rps24e, Putative 30S ribosomal protein S24e, Nitrososphaera viennensis [A0A060HRP0]

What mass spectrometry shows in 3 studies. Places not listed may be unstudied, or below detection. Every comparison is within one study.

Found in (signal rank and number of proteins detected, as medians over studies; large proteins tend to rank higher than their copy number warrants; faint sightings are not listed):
- cultured cells [rank 150 of 1100 (2 studies, 130 to 170)]

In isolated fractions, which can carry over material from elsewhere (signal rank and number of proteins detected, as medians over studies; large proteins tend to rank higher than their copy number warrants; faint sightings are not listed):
- cultured cells, acid-extracted chromatin proteins [rank 11 of 97 (1 study)]

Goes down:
- 0.1 mM vs 2 mM inorganic carbon, with catalase — Nitrososphaera viennensis strain EN76 cultures — 1.7-fold (n=9)